## IQD5 Protein IQ-DOMAIN 5 in Arabidopsis thaliana

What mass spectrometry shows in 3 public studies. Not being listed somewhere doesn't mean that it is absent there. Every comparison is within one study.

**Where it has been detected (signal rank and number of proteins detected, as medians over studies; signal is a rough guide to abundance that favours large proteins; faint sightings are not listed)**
• whole plant: no. 2200 of 10000 (1 study)

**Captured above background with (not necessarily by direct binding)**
• TurboID-YFP-LTI6b pull-down vs untagged Col-0 background — streptavidin pull-downs from biotin-treated Col-0 seedlings expressing TurboID-YFP-LTI6b vs streptavidin pull-downs from biotin-treated Col-0 seedlings without TurboID construct — quantified only in LTI6b in Col-0 (n=3)

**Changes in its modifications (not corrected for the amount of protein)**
• S159 and/or T161 and/or S162 phosphorylation (F4J061): phosphite vs phosphate-starved — Arabidopsis thaliana suspension cell cultures — 2.1x higher (n=3)